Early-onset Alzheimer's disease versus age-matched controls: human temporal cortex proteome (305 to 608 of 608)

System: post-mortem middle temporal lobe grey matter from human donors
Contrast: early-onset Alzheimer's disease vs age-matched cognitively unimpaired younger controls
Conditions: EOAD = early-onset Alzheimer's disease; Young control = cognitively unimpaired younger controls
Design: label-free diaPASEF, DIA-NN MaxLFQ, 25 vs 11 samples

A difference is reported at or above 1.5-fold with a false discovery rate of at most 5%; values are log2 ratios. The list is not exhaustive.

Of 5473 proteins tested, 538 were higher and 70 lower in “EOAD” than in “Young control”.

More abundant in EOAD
HADH — +0.9, 24/25 agree, q=0.0003
PAFAH1B3 — +0.9, 25/25 agree, q=3e-07
DPYSL3 — +0.9, 24/25 agree, q=4e-05
AHNAK — +0.9, 24/25 agree, q=0.0006
SH3BGRL2 — +0.9, 23/25 agree, q=0.0004
EFHD2 — +0.9, 24/25 agree, q=0.0004
DHRS11 — +0.9, 22/24 agree, q=0.001
CBR1 — +0.9, 22/25 agree, q=0.009
LPAR1 — +0.9, 23/25 agree, q=0.003
UAP1L1 — +0.9, 24/25 agree, q=4e-05
DPYSL2 — +0.9, 25/25 agree, q=9e-05
OSGEP — +0.9, 24/25 agree, q=9e-06
PSME1 — +0.9, 24/25 agree, q=3e-06
NUCKS1 — +0.9, 24/25 agree, q=0.001
PLXDC2 — +0.9, 24/25 agree, q=3e-06
SNCB — +0.9, 25/25 agree, q=0.005
ACP1 — +0.9, 23/25 agree, q=0.0002
LGALS1 — +0.9, 25/25 agree, q=7e-06
GC — +0.9, 19/20 agree, q=0.002
FBLN1 — +0.9, 24/25 agree, q=0.0002
PIPOX — +0.9, 15/16 agree, q=0.003
SNCA — +0.9, 21/25 agree, q=0.009
PGAM1 — +0.9, 21/25 agree, q=0.004
PGK1 — +0.9, 24/25 agree, q=6e-05
GDA — +0.9, 20/25 agree, q=0.005
HEXB — +0.9, 20/25 agree, q=0.002
GATM — +0.9, 25/25 agree, q=0.0005
SORD — +0.9, 23/25 agree, q=0.0005
GATD3B — +0.9, 22/25 agree, q=0.02
TKT — +0.9, 25/25 agree, q=3e-06
UBE2K — +0.9, 22/25 agree, q=0.002
UFM1 — +0.9, 24/25 agree, q=0.0001
PEPD — +0.9, 23/25 agree, q=0.0006
TCEA1 — +0.9, 18/19 agree, q=0.01
VWA5A — +0.9, 25/25 agree, q=5e-07
SEPTIN10 — +0.9, 23/25 agree, q=6e-05
PPP1R2 — +0.9, 23/25 agree, q=0.004
CLIC1 — +0.9, 25/25 agree, q=0.0003
CARHSP1 — +0.9, 23/24 agree, q=0.0003
HMGCL — +0.9, 23/25 agree, q=5e-05
S100A1 — +0.9, 25/25 agree, q=2e-06
PLCXD3 — +0.9, 23/25 agree, q=0.0003
CP — +0.9, 24/25 agree, q=0.0004
NEDD8 — +0.9, 22/25 agree, q=0.001
CDK4 — +0.9, 21/21 agree, q=0.007
LPP — +0.9, 24/25 agree, q=8e-05
TF — +0.9, 22/25 agree, q=0.01
COTL1 — +0.9, 25/25 agree, q=3e-05
HEBP1 — +0.9, 24/25 agree, q=7e-05
LXN — +0.9, 21/24 agree, q=0.0007
SRM — +0.8, 23/25 agree, q=0.0006
PDLIM5 — +0.8, 25/25 agree, q=8e-06
PGP — +0.8, 21/25 agree, q=0.002
NAPRT — +0.8, 22/24 agree, q=0.005
PTGDS — +0.8, 23/25 agree, q=2e-05
FTH1 — +0.8, 23/25 agree, q=0.0003
HDGFL3 — +0.8, 24/25 agree, q=9e-06
C4B — +0.8, 21/25 agree, q=0.02
AKR1A1 — +0.8, 24/25 agree, q=0.0004
LCMT1 — +0.8, 25/25 agree, q=2e-05
RDX — +0.8, 25/25 agree, q=7e-05
CPNE1 — +0.8, 22/25 agree, q=0.003
CALD1 — +0.8, 25/25 agree, q=6e-06
MTPN — +0.8, 24/25 agree, q=0.0001
BLMH — +0.8, 23/25 agree, q=0.0004
FUBP1 — +0.8, 23/25 agree, q=0.0004
NUDT16 — +0.8, 24/25 agree, q=0.0002
RPS6KA5 — +0.8, 25/25 agree, q=1e-07
PGM2 — +0.8, 25/25 agree, q=7e-06
MOCS2 — +0.8, 25/25 agree, q=0.0002
GJA1 — +0.8, 24/25 agree, q=0.0007
ISOC2 — +0.8, 23/25 agree, q=0.005
SERPINB9 — +0.8, 25/25 agree, q=0.0002
ZC3HAV1 — +0.8, 25/25 agree, q=4e-05
CRYL1 — +0.8, 25/25 agree, q=1e-06
RANBP3 — +0.8, 22/23 agree, q=0.0006
JMJD7 — +0.8, 23/25 agree, q=0.0002
CNDP1 — +0.8, 22/23 agree, q=0.002
MAT2A — +0.8, 25/25 agree, q=2e-05
CAT — +0.8, 25/25 agree, q=7e-06
PBXIP1 — +0.8, 24/25 agree, q=2e-05
GATD1 — +0.8, 23/25 agree, q=0.0007
SH3BGRL3 — +0.8, 23/25 agree, q=0.0001
FUCA1 — +0.8, 21/25 agree, q=0.005
AHCY — +0.8, 23/25 agree, q=0.0009
readthrough, Aminomethyltransferase (A0A1B0GUH1) — +0.8, 17/18 agree, q=0.02
GAMT — +0.8, 25/25 agree, q=2e-05
IRAG1 — +0.8, 22/24 agree, q=0.001
OLA1 — +0.8, 21/25 agree, q=0.004
SERPINC1 — +0.8, 24/25 agree, q=0.003
ERBIN — +0.8, 24/25 agree, q=0.0001
IFIT2 — +0.8, 20/21 agree, q=0.002
SRXN1 — +0.8, 25/25 agree, q=4e-05
SERPINI1 — +0.8, 23/25 agree, q=0.0006
HSPE1 — +0.8, 18/25 agree, q=0.03
ADSS2 — +0.8, 25/25 agree, q=0.0008
PPP1R7 — +0.8, 24/25 agree, q=9e-05
NIT1 — +0.8, 25/25 agree, q=0.0004
GSTZ1 — +0.8, 20/25 agree, q=0.009
MARCKSL1 — +0.8, 24/25 agree, q=0.0003
BPNT1 — +0.8, 24/25 agree, q=8e-05
SOD2 — +0.8, 25/25 agree, q=4e-05
PAICS — +0.8, 25/25 agree, q=1e-06
CBX1 — +0.8, 25/25 agree, q=5e-06
NUDT14 — +0.8, 21/25 agree, q=0.01
MAPK1 — +0.8, 25/25 agree, q=2e-07
ABRACL — +0.8, 20/23 agree, q=0.01
FGF2 — +0.8, 24/24 agree, q=8e-05
ITGB4 — +0.8, 24/25 agree, q=0.001
ANXA3 — +0.8, 21/25 agree, q=0.0009
TAGLN2 — +0.8, 25/25 agree, q=2e-05
ENO3 — +0.8, 25/25 agree, q=7e-05
PLSCR4 — +0.8, 23/25 agree, q=0.001
MOB1B — +0.8, 25/25 agree, q=7e-05
NECAP1 — +0.8, 24/25 agree, q=0.0007
LYST — +0.8, 20/24 agree, q=0.007
ANXA11 — +0.8, 22/25 agree, q=0.002
GSTM2 — +0.8, 25/25 agree, q=2e-05
LGALSL — +0.8, 24/25 agree, q=0.0009
ITGA7 — +0.8, 23/25 agree, q=4e-05
CNDP2 — +0.8, 25/25 agree, q=5e-05
PHGDH — +0.8, 24/25 agree, q=1e-05
BAG3 — +0.8, 24/25 agree, q=0.0002
GLB1 — +0.8, 23/25 agree, q=0.0005
HNMT — +0.8, 24/25 agree, q=6e-05
UAP1 — +0.8, 23/24 agree, q=0.0005
IGKC — +0.8, 21/25 agree, q=0.006
GALE — +0.8, 25/25 agree, q=1e-05
AMDHD2 — +0.8, 23/25 agree, q=0.0007
PSMB8 — +0.8, 25/25 agree, q=9e-06
GNG12 — +0.7, 22/25 agree, q=0.01
SHMT1 — +0.7, 24/25 agree, q=7e-05
CTBP2 — +0.7, 21/25 agree, q=0.01
CPNE6 — +0.7, 25/25 agree, q=2e-05
WDR54 — +0.7, 25/25 agree, q=0.0005
PPP5C — +0.7, 23/25 agree, q=0.001
GMPPB — +0.7, 24/25 agree, q=0.0003
CBR3 — +0.7, 23/25 agree, q=4e-05
SEC14L2 — +0.7, 25/25 agree, q=4e-08
CBX5 — +0.7, 25/25 agree, q=4e-05
KANK2 — +0.7, 24/25 agree, q=1e-05
RNH1 — +0.7, 24/25 agree, q=3e-05
SCPEP1 — +0.7, 24/25 agree, q=0.001
QDPR — +0.7, 24/25 agree, q=6e-05
FTO — +0.7, 25/25 agree, q=0.0002
AK3 — +0.7, 22/25 agree, q=0.004
PDCD6 — +0.7, 22/25 agree, q=0.0006
MPST — +0.7, 19/23 agree, q=0.02
ALDH1L1 — +0.7, 23/25 agree, q=2e-05
BCAM — +0.7, 24/25 agree, q=3e-05
TPMT — +0.7, 24/25 agree, q=0.02
LSM6 — +0.7, 25/25 agree, q=4e-05
GPRC5B — +0.7, 22/25 agree, q=0.005
ALDOC — +0.7, 24/25 agree, q=0.0001
GSTO1 — +0.7, 22/25 agree, q=0.001
ACADS — +0.7, 23/25 agree, q=0.0006
ANXA4 — +0.7, 25/25 agree, q=1e-05
TXNL4A — +0.7, 22/25 agree, q=0.02
NME2 — +0.7, 21/25 agree, q=0.002
APIP — +0.7, 17/19 agree, q=0.02
LRRC20 — +0.7, 25/25 agree, q=6e-05
APOE — +0.7, 25/25 agree, q=3e-06
BTD — +0.7, 21/21 agree, q=3e-05
H1-0 — +0.7, 24/25 agree, q=4e-05
PLCD3 — +0.7, 23/25 agree, q=0.0007
FKBP4 — +0.7, 25/25 agree, q=0.0001
FERMT3 — +0.7, 24/25 agree, q=0.004
ACAT1 — +0.7, 23/25 agree, q=0.003
CSNK1D — +0.7, 24/25 agree, q=6e-06
PKM — +0.7, 25/25 agree, q=0.0002
FKBP5 — +0.7, 22/25 agree, q=0.003
MYG1 — +0.7, 21/25 agree, q=0.007
FLNA — +0.7, 24/25 agree, q=4e-05
RSU1 — +0.7, 25/25 agree, q=1e-05
ECI1 — +0.7, 23/25 agree, q=0.0001
SPR — +0.7, 23/25 agree, q=0.0004
ERO1A — +0.7, 23/25 agree, q=0.002
ASL — +0.7, 25/25 agree, q=3e-06
DNAJC25 — +0.7, 22/25 agree, q=0.009
PCSK2 — +0.7, 22/25 agree, q=0.002
CACYBP — +0.7, 23/25 agree, q=0.0001
MCTS1 — +0.7, 22/25 agree, q=0.002
QSOX1 — +0.7, 14/15 agree, q=0.007
MDH1 — +0.7, 25/25 agree, q=5e-05
RNPEP — +0.7, 25/25 agree, q=1e-05
PLTP — +0.7, 24/25 agree, q=0.0005
ABHD14B — +0.7, 25/25 agree, q=0.0003
NAA50 — +0.7, 23/25 agree, q=0.001
CYGB — +0.7, 24/25 agree, q=0.0007
MARCKS — +0.7, 25/25 agree, q=7e-05
TOMM34 — +0.7, 24/25 agree, q=4e-05
PSMB9 — +0.7, 23/25 agree, q=0.0002
ETFB — +0.7, 23/25 agree, q=0.001
LSM1 — +0.7, 24/25 agree, q=0.001
MAT2B — +0.7, 25/25 agree, q=4e-06
CHORDC1 — +0.7, 23/25 agree, q=0.003
VAMP3 — +0.7, 23/25 agree, q=0.0004
LASP1 — +0.7, 25/25 agree, q=0.0007
UFC1 — +0.7, 24/25 agree, q=0.0008
TXNDC12 — +0.7, 25/25 agree, q=6e-05
SDSL — +0.7, 22/25 agree, q=0.01
ASS1 — +0.7, 24/25 agree, q=0.0002
LAMTOR3 — +0.7, 22/25 agree, q=0.009
PGLS — +0.7, 25/25 agree, q=1e-06
CHDH — +0.7, 23/25 agree, q=0.0007
LGALS9 — +0.7, 24/25 agree, q=0.006
CYBB — +0.7, 24/25 agree, q=0.0008
PPM1B — +0.7, 25/25 agree, q=8e-06
MAP7 — +0.7, 23/24 agree, q=0.002
TXNDC17 — +0.7, 22/25 agree, q=0.001
CCS — +0.7, 22/25 agree, q=0.0003
APEX1 — +0.7, 25/25 agree, q=0.0001
DCXR — +0.7, 25/25 agree, q=0.0004
PFN2 — +0.7, 25/25 agree, q=1e-05
FKBP2 — +0.7, 23/25 agree, q=0.008
THUMPD1 — +0.7, 23/25 agree, q=0.0002
PLEKHA7 — +0.7, 21/23 agree, q=0.01
GSR — +0.7, 24/25 agree, q=0.0001
SHPK — +0.7, 19/24 agree, q=0.009
PDCD5 — +0.7, 23/25 agree, q=0.0008
TGFBI — +0.7, 22/25 agree, q=0.01
LTF — +0.7, 19/22 agree, q=0.02
DPYSL5 — +0.7, 21/25 agree, q=0.005
C11orf68 — +0.7, 24/25 agree, q=0.002
EPDR1 — +0.7, 22/25 agree, q=0.0003
GPC5 — +0.7, 24/25 agree, q=3e-05
PGGT1B — +0.7, 25/25 agree, q=2e-05
H1-10 — +0.7, 22/25 agree, q=0.0009
NUCB2 — +0.7, 19/20 agree, q=0.005
ALDH4A1 — +0.7, 25/25 agree, q=3e-05
C1orf198 — +0.7, 24/25 agree, q=0.0002
ACTL6A — +0.7, 19/22 agree, q=0.008
SPOCK1 — +0.7, 25/25 agree, q=3e-06
ADPRS — +0.7, 24/25 agree, q=0.0001
PPP1R3E — +0.7, 16/18 agree, q=0.02
NHLRC2 — +0.7, 25/25 agree, q=7e-06
KANK3 — +0.7, 19/19 agree, q=0.01
EWSR1 — +0.7, 25/25 agree, q=6e-05
WIPF3 — +0.7, 19/25 agree, q=0.04
ITIH4 — +0.7, 21/25 agree, q=0.03
CRYZ — +0.7, 22/25 agree, q=0.005
CPNE2 — +0.7, 23/25 agree, q=0.0001
MVD — +0.7, 23/25 agree, q=0.002
MCC — +0.6, 13/15 agree, q=0.02
TPD52L1 — +0.6, 24/25 agree, q=0.0001
TIAL1 — +0.6, 25/25 agree, q=4e-07
HSD17B8 — +0.6, 24/25 agree, q=0.0002
CRMP1 — +0.6, 23/25 agree, q=0.006
NDUFA7 — +0.6, 21/25 agree, q=0.02
DENR — +0.6, 23/25 agree, q=0.0003
UBE2I — +0.6, 23/25 agree, q=0.02
RBP1 — +0.6, 21/25 agree, q=0.02
LDHD — +0.6, 23/25 agree, q=0.007
HIKESHI — +0.6, 22/24 agree, q=0.01
NENF — +0.6, 24/25 agree, q=0.0007
WDR3 — +0.6, 6/7 agree, q=0.05
ABAT — +0.6, 24/25 agree, q=0.0002
CYB5R2 — +0.6, 18/25 agree, q=0.03
ACSS3 — +0.6, 24/25 agree, q=4e-05
THYN1 — +0.6, 22/24 agree, q=0.02
SPRYD4 — +0.6, 23/25 agree, q=0.005
HNRNPAB — +0.6, 25/25 agree, q=2e-06
NAXD — +0.6, 24/25 agree, q=9e-05
TXNRD1 — +0.6, 25/25 agree, q=9e-07
SNU13 — +0.6, 25/25 agree, q=2e-06
TKFC — +0.6, 25/25 agree, q=4e-06
MSRA — +0.6, 23/25 agree, q=0.004
CLPP — +0.6, 19/25 agree, q=0.008
SH3PXD2B — +0.6, 24/25 agree, q=0.0002
UBE2V2 — +0.6, 20/25 agree, q=0.01
AGT — +0.6, 21/25 agree, q=0.003
TATDN3 — +0.6, 24/25 agree, q=0.001
PYCARD — +0.6, 18/19 agree, q=0.02
AK2 — +0.6, 21/25 agree, q=0.002
KNG1 — +0.6, 21/24 agree, q=0.009
PAK2 — +0.6, 23/25 agree, q=4e-05
SARS1 — +0.6, 24/25 agree, q=6e-05
HAGH — +0.6, 20/25 agree, q=0.004
RNPS1 — +0.6, 23/25 agree, q=0.0001
PECAM1 — +0.6, 24/25 agree, q=3e-05
CRKL — +0.6, 24/25 agree, q=0.0006
ME1 — +0.6, 23/25 agree, q=0.0005
RPS27 — +0.6, 21/25 agree, q=0.002
ALDH6A1 — +0.6, 22/25 agree, q=0.002
NUBP1 — +0.6, 23/25 agree, q=0.001
RAN — +0.6, 21/25 agree, q=0.04
GBP1 — +0.6, 20/24 agree, q=0.01
GAPDH — +0.6, 24/25 agree, q=8e-05
SPON1 — +0.6, 24/25 agree, q=9e-05
CRYM — +0.6, 23/25 agree, q=0.003
SGSM2 — +0.6, 19/22 agree, q=0.006
H2AC4 — +0.6, 18/21 agree, q=0.03
PRKG2 — +0.6, 22/24 agree, q=0.005
CHTOP — +0.6, 23/25 agree, q=0.0005
CTBP1 — +0.6, 23/25 agree, q=0.01
IAH1 — +0.6, 25/25 agree, q=0.0002
FNTA — +0.6, 25/25 agree, q=6e-06
PDLIM2 — +0.6, 25/25 agree, q=7e-05
MAPK3 — +0.6, 25/25 agree, q=3e-07
RPL38 — +0.6, 23/25 agree, q=0.001
SLC12A4 — +0.6, 19/19 agree, q=0.02
MAP3K20 — +0.6, 20/24 agree, q=0.006
PDGFRB — +0.6, 23/24 agree, q=0.0002
NPEPL1 — +0.6, 24/25 agree, q=0.0002